Oryza sativa LOC_Os10g02630 (Os10g0115600 protein) [Q33BE1]

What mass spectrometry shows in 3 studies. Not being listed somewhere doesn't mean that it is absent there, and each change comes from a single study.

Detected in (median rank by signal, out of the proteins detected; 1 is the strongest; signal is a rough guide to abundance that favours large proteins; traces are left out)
- leaf [#1500 of 4500 (2 studies, 1400 to 1600)]
- shoot [#1800 of 4300 (1 study)]
- shoot (Oryza sativa with Rhizoctonia solani) [#1800 of 4300 (1 study)]